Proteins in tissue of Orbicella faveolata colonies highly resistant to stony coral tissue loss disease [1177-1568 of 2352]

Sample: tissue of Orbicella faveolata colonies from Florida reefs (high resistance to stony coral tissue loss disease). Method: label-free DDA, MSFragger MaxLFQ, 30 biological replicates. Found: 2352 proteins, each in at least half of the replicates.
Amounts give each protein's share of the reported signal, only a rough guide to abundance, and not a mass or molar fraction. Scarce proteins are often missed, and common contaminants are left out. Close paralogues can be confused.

rank,gene or accession,description,amount (ppm)
1177,XP_022798164.1,hydroxysteroid dehydrogenase-like protein 2,120
1178,XP_020610826.1,"alkaline phosphatase, tissue-nonspecific isozyme-like",120
1179,XP_020625353.1,putative ferric-chelate reductase 1,120
1180,XP_020601595.1,uncharacterized protein LOC110040659,120
1181,XP_020603001.1,ATP-dependent RNA helicase DDX3X-like,120
1182,XP_020617155.1,sorting nexin-8-like,120
1183,XP_020623795.1,dedicator of cytokinesis protein 1-like,120
1184,XP_020624747.1,BTB/POZ domain-containing protein KCTD6-like,120
1185,XP_020604530.1,uncharacterized protein LOC110043422,120
1186,XP_020608276.1,adaptin ear-binding coat-associated protein 1-like,120
1187,XP_020631916.1,uncharacterized protein LOC110068844,120
1188,XP_020624089.1,serine--pyruvate aminotransferase-like,120
1189,XP_020613435.1,S-adenosylmethionine synthase-like,120
1190,XP_020607659.1,Golgi apparatus protein 1-like,120
1191,XP_020631012.1,uncharacterized protein LOC110067993,120
1192,XP_020601703.1,protein unc-119 homolog B-like,120
1193,PFX15583.1,Coatomer,120
1194,XP_020627367.1,"disintegrin and metalloproteinase domain-containing protein 10-like, partial",120
1195,RMX56422.1,hypothetical,120
1196,XP_020605926.1,adenylosuccinate synthetase isozyme 2-like isoform X2,120
1197,XP_020604170.1,cytochrome b-c1 complex subunit 7-like,120
1198,XP_020630899.1,"NADH dehydrogenase [ubiquinone] iron-sulfur protein 3, mitochondrial-like",120
1199,XP_020605382.1,uncharacterized protein LOC110044215,120
1200,XP_027040139.1,"persulfide dioxygenase ETHE1 homolog, mitochondrial-like",120
1201,XP_020615895.1,"NADH-ubiquinone oxidoreductase 75 kDa subunit, mitochondrial-like isoform X1",120
1202,XP_020631629.1,mitochondrial-processing peptidase subunit beta-like,120
1203,XP_029186578.1,histone-binding protein RBBP7,120
1204,XP_020614184.1,ABC transporter F family member 4-like,120
1205,XP_020626966.1,uncharacterized protein LOC110064274,120
1206,XP_020621140.1,semaphorin-5A-like,110
1207,XP_020621606.1,calsequestrin-1-like,110
1208,XP_020607257.1,non-syndromic hearing impairment protein 5 homolog,110
1209,XP_020623489.1,protein FAM49B-like,110
1210,XP_020613907.1,caltractin isoform X1,110
1211,XP_020618692.1,"fructose-1,6-bisphosphatase 1-like",110
1212,XP_020622576.1,thioredoxin-related transmembrane protein 1-like,110
1213,XP_020625122.1,peptidyl-prolyl cis-trans isomerase NIMA-interacting 1-like,110
1214,XP_020608772.1,integumentary mucin A.1-like,110
1215,XP_020600531.1,"succinate-semialdehyde dehydrogenase, mitochondrial-like",110
1216,XP_020605921.1,alpha-soluble NSF attachment protein-like,110
1217,XP_020621177.1,"3-hydroxyisobutyrate dehydrogenase, mitochondrial-like",110
1218,XP_020630618.1,elongin-C-like,110
1219,XP_020617493.1,estradiol 17-beta-dehydrogenase 11-like,110
1220,XP_020605265.1,vasodilator-stimulated phosphoprotein-like isoform X1,110
1221,XP_020603245.1,alanine aminotransferase 1-like,110
1222,XP_020628714.1,transmembrane 9 superfamily member 3-like,110
1223,XP_020600926.1,uncharacterized protein ycf39-like isoform X1,110
1224,PFX31513.1,Ras-related,110
1225,XP_020620258.1,uncharacterized protein LOC110058007,110
1226,XP_020604852.1,uncharacterized protein LOC110043705,110
1227,XP_020623343.1,NADP-dependent malic enzyme-like,110
1228,XP_020612557.1,nuclear factor NF-kappa-B p100 subunit-like,110
1229,XP_020602785.1,glyoxalase domain-containing protein 4-like,110
1230,XP_020601854.1,malectin-like,110
1231,XP_020603456.1,dehydrogenase/reductase SDR family member 7-like isoform X1,110
1232,XP_020607289.1,mitochondrial import receptor subunit TOM70-like,110
1233,XP_020621928.1,hemicentin-1-like isoform X1,110
1234,XP_020630355.1,N-acetylated-alpha-linked acidic dipeptidase 2-like,110
1235,RMX47115.1,hypothetical,110
1236,XP_020630862.1,titin-like,110
1237,XP_020614010.1,Down syndrome critical region protein 3 homolog,110
1238,XP_020629182.1,hydroxyacid oxidase 1-like,110
1239,XP_020615918.1,"putative all-trans-retinol 13,14-reductase",110
1240,XP_020607452.1,S-methyl-5'-thioadenosine phosphorylase-like,110
1241,XP_020606090.1,laminin subunit beta-1-like,110
1242,XP_020621356.1,osteoclast-stimulating factor 1-like,110
1243,XP_020612728.1,"U5 small nuclear ribonucleoprotein 200 kDa helicase-like, partial",110
1244,XP_020630683.1,ras-related protein Rab-23-like,110
1245,PFX28574.1,,110
1246,XP_020618875.1,fibulin-1-like,110
1247,XP_020605654.1,"glycogen [starch] synthase, liver-like",110
1248,XP_020603378.1,"uncharacterized protein LOC110042355, partial",110
1249,XP_020606729.1,uncharacterized protein LOC110045429,110
1250,XP_020627228.1,excitatory amino acid transporter 3-like,110
1251,XP_020626627.1,"alanine--glyoxylate aminotransferase 2, mitochondrial-like",110
1252,XP_020624267.1,uncharacterized protein LOC110061761 isoform X1,110
1253,XP_020613778.1,solute carrier family 26 member 6-like,110
1254,XP_020607327.1,"4-aminobutyrate aminotransferase, mitochondrial-like",110
1255,XP_020611619.1,uncharacterized protein LOC110050092,110
1256,XP_020631908.1,uncharacterized protein LOC110068833,110
1257,XP_020622765.1,uncharacterized protein LOC110060338,110
1258,XP_020616147.1,calcyclin-binding protein-like,110
1259,XP_020620570.1,uncharacterized protein LOC110058287 isoform X1,110
1260,XP_020623446.1,CAD protein-like isoform X1,110
1261,XP_020630628.1,eukaryotic translation initiation factor 2 subunit 1-like,110
1262,XP_020630403.1,26S protease regulatory subunit 7,110
1263,XP_020625027.1,carboxylesterase 5A-like,110
1264,XP_020624179.1,protein phosphatase 1B-like isoform X1,110
1265,XP_020626167.1,coatomer subunit zeta-1-like,110
1266,XP_020616060.1,NADH dehydrogenase [ubiquinone] 1 alpha subcomplex subunit 5-like,110
1267,XP_020630758.1,glutathione S-transferase omega-1-like,110
1268,XP_020621471.1,epsin-2-like,110
1269,XP_020613428.1,"calcium uniporter protein, mitochondrial-like",110
1270,XP_020626485.1,uncharacterized protein LOC110063831,110
1271,XP_020611014.1,uncharacterized protein LOC110049552 isoform X1,110
1272,XP_020620405.1,caspase-8-like,110
1273,XP_020623063.1,aspartyl aminopeptidase-like,110
1274,XP_029181367.1,26S proteasome non-ATPase regulatory subunit 2-like,110
1275,XP_020614567.1,serine-threonine kinase receptor-associated protein-like,110
1276,XP_020627805.1,eukaryotic initiation factor 4A-III,110
1277,XP_020620901.1,LIM and SH3 domain protein 1-like,110
1278,XP_020618556.1,"leucine--tRNA ligase, cytoplasmic-like isoform X1",100
1279,XP_020603918.1,zinc finger CCCH domain-containing protein 13-like,100
1280,XP_020613785.1,Golgi resident protein,100
1281,XP_020629313.1,"carnitine O-palmitoyltransferase 1, liver isoform-like isoform X2",100
1282,XP_020608752.1,rhamnose-binding lectin-like,100
1283,XP_020615700.1,cathepsin L-like,100
1284,XP_020606311.1,serine/arginine-rich splicing factor 4-like,100
1285,XP_020630486.1,endothelin-converting enzyme homolog,100
1286,XP_020618599.1,"apoptosis-inducing factor 1, mitochondrial-like, partial",100
1287,XP_020617829.1,sorbin and SH3 domain-containing protein 1-like,100
1288,XP_020622465.1,transducin beta-like protein 2 isoform X2,100
1289,XP_020626766.1,protein casc4-like isoform X2,100
1290,XP_020611553.1,integrin alpha-7-like,100
1291,XP_020629027.1,peroxisomal multifunctional enzyme type 2-like,100
1292,XP_020616071.1,glycogen debranching enzyme-like,100
1293,XP_022782111.1,cytoplasmic dynein 1 heavy chain 1-like isoform X1,100
1294,XP_020616411.1,T-complex protein 1 subunit zeta-like,100
1295,XP_020631940.1,uncharacterized protein LOC110068868,100
1296,XP_020632350.1,uncharacterized protein LOC110069203 isoform X1,100
1297,XP_020621592.1,uncharacterized protein LOC110059232,100
1298,XP_020632107.1,dnaJ homolog subfamily C member 22-like,100
1299,XP_020614916.1,E3 ubiquitin-protein ligase rnf213-alpha-like isoform X4,100
1300,XP_020614662.1,26S protease regulatory subunit 10B,100
1301,XP_020622241.1,nuclear migration protein nudC-like,100
1302,XP_020624508.1,60S ribosomal protein L26-like,100
1303,XP_020619493.1,histone deacetylase 1-like,100
1304,XP_020616218.1,"maltase-glucoamylase, intestinal-like",100
1305,XP_020608433.1,heterogeneous nuclear ribonucleoprotein H2-like,100
1306,XP_020628759.1,putative uncharacterized protein DDB_G0290521 isoform X1,100
1307,XP_020606242.1,ABC transporter F family member 4-like,100
1308,XP_020604828.1,acetyl-CoA carboxylase-like isoform X1,100
1309,XP_020622630.1,ketimine reductase mu-crystallin-like,100
1310,XP_020605563.1,glutathione S-transferase U20-like,100
1311,XP_020604546.1,beta-galactosidase-like,100
1312,XP_020616213.1,coronin-1B-like,100
1313,XP_020624353.1,uncharacterized protein LOC110061832,99
1314,XP_020611868.1,thiosulfate sulfurtransferase-like,99
1315,XP_020629928.1,gamma-glutamyltranspeptidase 1-like,99
1316,XP_020623761.1,nicotinamide/nicotinic acid mononucleotide adenylyltransferase 1-like,98
1317,XP_027037347.1,pre-mRNA-processing-splicing factor 8,98
1318,XP_020628072.1,cytoplasmic FMR1-interacting protein 2-like,98
1319,RMX44194.1,hypothetical,98
1320,XP_020626187.1,dnaJ homolog subfamily B member 11-like,98
1321,XP_020631909.1,uncharacterized protein LOC110068834,98
1322,XP_020610144.1,tumor suppressor candidate 3-like,98
1323,XP_020622902.1,uncharacterized protein LOC110060460,98
1324,XP_029186207.1,"very long-chain specific acyl-CoA dehydrogenase, mitochondrial-like",98
1325,XP_020601065.1,lipoxygenase homology domain-containing protein 1-like isoform X1,98
1326,XP_020612812.1,ovomucoid-like,97
1327,XP_020622546.1,26S proteasome non-ATPase regulatory subunit 11-like,97
1328,RMX42281.1,hypothetical,97
1329,XP_020631323.1,RNA-binding protein 4.1-like,97
1330,XP_020616767.1,elongation factor 1-delta-like,97
1331,XP_020601993.1,T-complex protein 1 subunit epsilon-like,96
1332,XP_020624495.1,prominin-1-A-like isoform X1,96
1333,XP_020611790.1,isocitrate dehydrogenase,96
1334,XP_020612404.1,laminin subunit gamma-1-like,96
1335,XP_020610180.1,NADPH-dependent pterin aldehyde reductase-like,96
1336,XP_020626916.1,valine--tRNA ligase-like isoform X1,96
1337,XP_020630921.1,peptidase M20 domain-containing protein 2-like,96
1338,XP_020617347.1,"enoyl-CoA delta isomerase 2, mitochondrial-like",96
1339,XP_020618279.1,regulator of chromosome condensation-like,95
1340,XP_020618762.1,NAD(P)H-hydrate epimerase-like,95
1341,XP_020615247.1,uncharacterized protein LOC110053367,95
1342,XP_020608676.1,deleted in malignant brain tumors 1 protein-like,95
1343,XP_020617714.1,uncharacterized protein LOC110055670,95
1344,XP_020608812.1,vesicle-associated membrane protein 711-like,95
1345,XP_020609271.1,guanylate-binding protein 1-like,95
1346,XP_020628968.1,"enoyl-CoA hydratase domain-containing protein 3, mitochondrial-like",95
1347,XP_020621292.1,galactokinase-like,95
1348,XP_020600953.1,uncharacterized protein LOC110040108 isoform X1,95
1349,XP_020622355.1,quinone oxidoreductase PIG3-like,95
1350,XP_020608910.1,NSFL1 cofactor p47-like,95
1351,XP_020630470.1,ATP-dependent RNA helicase DDX19A-like,94
1352,XP_020616402.1,sorting nexin-4-like,94
1353,XP_020613058.1,atlastin-1-like,94
1354,XP_020623163.1,uncharacterized protein LOC110060712 isoform X1,94
1355,XP_020610168.1,"1-phosphatidylinositol 4,5-bisphosphate phosphodiesterase gamma-1-like",94
1356,XP_020631918.1,uncharacterized protein LOC110068847,94
1357,XP_020628786.1,uncharacterized protein LOC110065941,94
1358,XP_020625751.1,peptidyl-glycine alpha-amidating monooxygenase-like,94
1359,XP_020614934.1,dipeptidyl peptidase 4-like,94
1360,XP_020624663.1,"protein wntless homolog, partial",94
1361,XP_020602551.1,uncharacterized protein LOC110041582,94
1362,XP_020603759.1,apoptosis inhibitor 5-like,94
1363,PFX31523.1,Coatomer,93
1364,XP_020604758.1,excitatory amino acid transporter 1-like,93
1365,XP_020607229.1,CD63 antigen-like,93
1366,XP_020628879.1,alpha-2-macroglobulin-like isoform X1,93
1367,XP_020632813.1,brain-specific angiogenesis inhibitor 1-like isoform X1,93
1368,XP_020608546.1,calcineurin subunit B type 1-like,93
1369,XP_020602160.1,lipoxygenase homology domain-containing protein 1-like isoform X1,93
1370,XP_020618010.1,uncharacterized protein LOC110055922,93
1371,XP_020619312.1,V-type proton ATPase subunit E-like,93
1372,XP_020628111.1,maleylacetoacetate isomerase-like,93
1373,XP_020622299.1,ectin-like,93
1374,XP_020631614.1,sulfite oxidase-like isoform X1,93
1375,XP_020600930.1,flavin reductase (NADPH)-like isoform X1,93
1376,XP_020601384.1,splicing factor 3B subunit 3-like,92
1377,XP_020627093.1,vesicular integral-membrane protein VIP36-like,92
1378,XP_020603587.1,uncharacterized protein DDB_G0287347-like,92
1379,XP_020600984.1,"1-phosphatidylinositol 4,5-bisphosphate phosphodiesterase delta-4-like",92
1380,XP_020621304.1,uncharacterized protein LOC110058977,92
1381,XP_020604298.1,"tryptophan--tRNA ligase, cytoplasmic-like isoform X1",92
1382,XP_020601817.1,calcium/calmodulin-dependent protein kinase type II delta chain-like isoform X2,92
1383,XP_020609992.1,UMP-CMP kinase-like,92
1384,XP_020625868.1,AP-3 complex subunit beta-1-like,92
1385,XP_020606044.1,uncharacterized protein LOC110044800,92
1386,XP_020603666.1,synaptobrevin homolog YKT6-like,92
1387,XP_027038461.1,unconventional myosin-VI-like isoform X2,92
1388,XP_020609191.1,eukaryotic translation initiation factor 3 subunit D-like,92
1389,XP_020614176.1,trichohyalin-like,92
1390,XP_020631942.1,40S ribosomal protein S17-like,92
1391,XP_020601127.1,patched domain-containing protein 3-like isoform X1,92
1392,XP_020630367.1,regucalcin-like,92
1393,XP_020611262.1,hexosaminidase D-like,92
1394,XP_020628587.1,SID1 transmembrane family member 2-like,92
1395,XP_020620933.1,small glutamine-rich tetratricopeptide repeat-containing protein alpha-like,91
1396,XP_020630690.1,laccase domain-containing protein 1-like isoform X1,91
1397,XP_020621651.1,laccase-2-like,91
1398,XP_020629795.1,uncharacterized protein LOC110066880,91
1399,XP_020609605.1,glucose-6-phosphate isomerase-like,91
1400,XP_020606084.1,coatomer subunit gamma-2-like,91
1401,PFX21430.1,,91
1402,XP_020617983.1,uromodulin-like,91
1403,XP_020631301.1,AFG3-like protein 2,91
1404,XP_020630214.1,prefoldin subunit 6-like,90
1405,XP_020627930.1,26S proteasome non-ATPase regulatory subunit 12-like,90
1406,XP_020606156.1,dnaJ homolog subfamily B member 6-like,90
1407,XP_020627341.1,ribosomal protein S6 kinase alpha-3-like isoform X2,90
1408,XP_020604383.1,TOM1-like protein 2,90
1409,XP_020629807.1,uncharacterized protein LOC110066892,90
1410,XP_020626501.1,ras-related C3 botulinum toxin substrate 1,90
1411,XP_020626150.1,death-associated protein 1-like,90
1412,RMX55719.1,hypothetical,90
1413,XP_020629178.1,STE20-like serine/threonine-protein kinase,90
1414,XP_020600508.1,leukotriene A-4 hydrolase-like isoform X1,89
1415,XP_020623212.1,"leucine-rich PPR motif-containing protein, mitochondrial-like",89
1416,RMX56575.1,hypothetical,89
1417,XP_020627672.1,ubiquitin carboxyl-terminal hydrolase isozyme L5-like,89
1418,XP_020615855.1,PTB domain-containing engulfment adapter protein 1-like,89
1419,XP_020611597.1,N(4)-(Beta-N-acetylglucosaminyl)-L-asparaginase-like,89
1420,XP_020605719.1,myotrophin-like,89
1421,XP_020612742.1,uncharacterized protein LOC110051106,88
1422,XP_015752008.1,argininosuccinate lyase-like,88
1423,XP_020604338.1,glia maturation factor beta-like,88
1424,XP_020622475.1,ubiquitin carboxyl-terminal hydrolase 14-like,88
1425,PFX21811.1,,88
1426,XP_020603595.1,radial spoke head protein 9 homolog,87
1427,XP_020627269.1,L-amino-acid oxidase-like,87
1428,XP_020610278.1,supervillin-like isoform X2,87
1429,XP_015753642.1,26S proteasome non-ATPase regulatory subunit 7-like isoform X2,87
1430,XP_020632568.1,maestro heat-like repeat-containing protein family member 1,87
1431,XP_020601593.1,uncharacterized protein LOC110040657,87
1432,XP_020630032.1,dolichyl-diphosphooligosaccharide--protein glycosyltransferase subunit STT3B-like,87
1433,XP_020615965.1,"neuronal-specific septin-3-like, partial",87
1434,XP_020606844.1,40S ribosomal protein S12-like,87
1435,XP_020623061.1,"coactosin-like protein, partial",87
1436,XP_020622836.1,collagen alpha-1(XII) chain-like,87
1437,XP_020608612.1,protein DD3-3-like isoform X1,87
1438,XP_029186953.1,26S proteasome regulatory subunit 6A-B,87
1439,RMX45753.1,hypothetical,87
1440,XP_020609282.1,guanylate-binding protein 1-like,87
1441,XP_020632121.1,cathepsin L1-like,86
1442,XP_020612986.1,COMM domain-containing protein 9-like,86
1443,XP_020620008.1,homer protein homolog 1-like,86
1444,XP_020620725.1,peptidyl-prolyl cis-trans isomerase FKBP4-like,86
1445,XP_020611090.1,spermatogenesis-associated protein 20-like,86
1446,XP_020618766.1,ras-related protein Rab-35-like,86
1447,XP_020623167.1,uncharacterized protein LOC110060716,86
1448,XP_020607239.1,importin subunit beta-1-like,86
1449,XP_020614862.1,kelch domain-containing protein 8B-like isoform X2,86
1450,XP_020632888.1,glutaminyl-peptide cyclotransferase-like,86
1451,XP_020622704.1,"serine hydroxymethyltransferase, mitochondrial-like",85
1452,XP_020620345.1,glycine N-methyltransferase-like,85
1453,XP_020612857.1,charged multivesicular body protein 5-like,85
1454,XP_020603053.1,NADPH-dependent aldehyde reductase ARI1-like isoform X1,85
1455,XP_020601736.1,NADH-ubiquinone oxidoreductase subunit 8-like,85
1456,XP_020603903.1,prostaglandin reductase-3-like,85
1457,XP_020608885.1,40S ribosomal protein S24-like,85
1458,PFX31163.1,Ras-related,85
1459,XP_020612057.1,alpha-mannosidase 2C1-like,85
1460,XP_020604437.1,"dimethylglycine dehydrogenase, mitochondrial-like",85
1461,XP_020602141.1,lysosomal alpha-glucosidase-like,85
1462,XP_020631594.1,uncharacterized protein LOC110068550,84
1463,XP_020631276.1,enhancer of mRNA-decapping protein 4-like,84
1464,XP_020604920.1,annexin A5-like isoform X2,84
1465,XP_020602916.1,protein C19orf12 homolog,84
1466,XP_020618354.1,expansin-like protein 1 isoform X1,84
1467,XP_020609412.1,glutathione S-transferase-like isoform X1,84
1468,XP_020612630.1,V-type proton ATPase subunit C 1-B-like,84
1469,XP_020622196.1,uncharacterized protein LOC110059813,84
1470,XP_020620126.1,low density lipoprotein receptor adapter protein 1-like,83
1471,XP_020600506.1,uncharacterized protein LOC110039705,83
1472,XP_029187505.1,"electron transfer flavoprotein subunit alpha, mitochondrial-like isoform X1",83
1473,XP_020614156.1,eukaryotic peptide chain release factor subunit 1,83
1474,XP_020605422.1,uncharacterized protein LOC110044242 isoform X1,82
1475,XP_022790158.1,nicotinamide phosphoribosyltransferase-like,82
1476,PFX34183.1,Superoxide,82
1477,XP_020608033.1,alcohol dehydrogenase class-3-like isoform X1,82
1478,XP_020613964.1,myosin-2 essential light chain-like,82
1479,XP_020621593.1,peripheral plasma membrane protein CASK-like isoform X1,82
1480,XP_020604731.1,"FERM, RhoGEF and pleckstrin domain-containing protein 2-like",82
1481,XP_020605859.1,BRO1 domain-containing protein BROX-like,81
1482,XP_020610141.1,SWI/SNF-related matrix-associated actin-dependent regulator of chromatin subfamily A member 5-like,81
1483,XP_020605411.1,"N-acetylneuraminate lyase-like, partial",81
1484,XP_020609841.1,coronin-7-like,81
1485,XP_020624215.1,synaptophysin-like protein 1,81
1486,XP_029195609.1,U6 snRNA-associated Sm-like protein LSm2,81
1487,XP_020627699.1,trans-L-3-hydroxyproline dehydratase-like,81
1488,XP_020609209.1,coiled-coil domain-containing protein 93-like,81
1489,XP_020605436.1,ubiquitin-like-conjugating enzyme ATG3,81
1490,XP_020611381.1,protein enhancer of sevenless 2B-like,81
1491,XP_020618372.1,"short-chain specific acyl-CoA dehydrogenase, mitochondrial-like isoform X2",81
1492,RMX46962.1,hypothetical,80
1493,XP_020618275.1,4-coumarate--CoA ligase 2-like,80
1494,XP_020602791.1,uncharacterized protein LOC110041799,80
1495,XP_020624895.1,delta(14)-sterol reductase-like,80
1496,XP_020629849.1,uncharacterized protein LOC110066933,80
1497,XP_020603184.1,phosphoacetylglucosamine mutase-like,80
1498,XP_015761150.1,U1 small nuclear ribonucleoprotein A-like,80
1499,XP_029213500.1,"NADH dehydrogenase [ubiquinone] flavoprotein 1, mitochondrial-like",79
1500,XP_020624935.1,phosphoglucomutase-2-like,79
1501,XP_020622885.1,eukaryotic translation initiation factor 2 subunit 3,79
1502,XP_020632179.1,mannose-1-phosphate guanyltransferase alpha-A-like,79
1503,XP_020601371.1,uncharacterized protein LOC110040478,79
1504,PFX24053.1,,79
1505,PFX27547.1,,79
1506,XP_020610068.1,arsenite methyltransferase-like,79
1507,XP_020626710.1,epoxide hydrolase 1-like,79
1508,XP_020627040.1,ADP-ribosylation factor 4,79
1509,XP_020630404.1,cdc42 homolog,78
1510,XP_020608567.1,acid phosphatase type 7-like,78
1511,XP_020629630.1,protein FAM172A-like,78
1512,XP_020601459.1,neuronal calcium sensor 1-like,78
1513,XP_020629486.1,inosine-5'-monophosphate dehydrogenase 1b-like isoform X1,78
1514,RMX55276.1,hypothetical,78
1515,XP_020622076.1,guanine nucleotide-binding protein,78
1516,XP_020612570.1,nuclear pore membrane glycoprotein 210-like,78
1517,XP_020620708.1,uncharacterized protein LOC110058399,78
1518,XP_020632927.1,ATP-dependent RNA helicase dbp2-like,77
1519,XP_020602393.1,titin-like isoform X1,77
1520,XP_020623760.1,"4-hydroxy-2-oxoglutarate aldolase, mitochondrial-like isoform X2",77
1521,XP_020611670.1,"hydroxyacyl-coenzyme A dehydrogenase, mitochondrial-like",77
1522,XP_020613018.1,fumarylacetoacetase-like,77
1523,XP_020623790.1,nucleolar protein 56-like,77
1524,XP_020606567.1,uncharacterized protein LOC110045310,77
1525,XP_020609866.1,DNA ligase 1-like,77
1526,XP_020625442.1,deleted in malignant brain tumors 1 protein-like,76
1527,XP_020631779.1,serine/arginine-rich splicing factor 5-like,76
1528,XP_020625914.1,sulfotransferase 1C2A-like isoform X1,76
1529,XP_020608308.1,dystrobrevin beta-like,76
1530,XP_020613002.1,disco-interacting protein 2 homolog A-like,76
1531,RMX54648.1,hypothetical,76
1532,XP_022782545.1,glycerol-3-phosphate dehydrogenase,76
1533,XP_020601786.1,beta-hexosaminidase subunit beta-like,75
1534,XP_020610131.1,protein diaphanous homolog 2-like,75
1535,XP_020626284.1,nuclease-sensitive element-binding protein 1-like,75
1536,XP_020608669.1,"serine--tRNA ligase, cytoplasmic-like",75
1537,XP_020601700.1,smoothelin-like,75
1538,XP_020603466.1,retinol dehydrogenase 13-like,75
1539,XP_020607690.1,uncharacterized skeletal organic matrix protein 5-like,75
1540,RMX44075.1,hypothetical,75
1541,XP_020612777.1,tolloid-like protein 2,75
1542,XP_020619635.1,"cysteine desulfurase, mitochondrial-like isoform X1",75
1543,XP_020620880.1,receptor-type tyrosine-protein phosphatase delta-like isoform X2,75
1544,XP_020611788.1,retinol dehydrogenase 8-like,74
1545,XP_020622687.1,charged multivesicular body protein 6-A-like,74
1546,XP_020604117.1,vesicle-associated membrane protein 7-like,74
1547,XP_020630990.1,V-type proton ATPase subunit H-like,74
1548,XP_020619120.1,delta-1-pyrroline-5-carboxylate synthase-like,74
1549,XP_020601108.1,dynamin-1-like,74
1550,XP_020619459.1,glutamyl aminopeptidase-like,74
1551,XP_020618265.1,calcineurin B homologous protein 1-like,73
1552,XP_020629568.1,26S proteasome non-ATPase regulatory subunit 6-like,73
1553,XP_020615042.1,dynamin-1-like protein,73
1554,XP_020608163.1,AP-3 complex subunit delta-1-like,73
1555,XP_020609931.1,tolloid-like protein 2,73
1556,XP_020613263.1,UPF0505 protein C16orf62-like,73
1557,XP_020603973.1,"sarcosine dehydrogenase, mitochondrial-like",73
1558,XP_020601526.1,GDP-fucose protein O-fucosyltransferase 2-like isoform X1,72
1559,XP_020628267.1,DNA damage-binding protein 1-like,72
1560,XP_020606047.1,protein NipSnap homolog 3A-like,72
1561,XP_020601004.1,phosphoglucomutase-like,72
1562,XP_020616865.1,uncharacterized protein LOC110054848,71
1563,XP_020605796.1,myotrophin-like,71
1564,XP_020606900.1,poly(ADP-ribose) glycohydrolase ARH3-like,71
1565,XP_020608242.1,matrilysin-like,71
1566,XP_020623589.1,activator of 90 kDa heat shock protein ATPase homolog 1-like,71
1567,XP_020618184.1,endoribonuclease Dicer-like,71
1568,XP_020631018.1,ABC transporter,71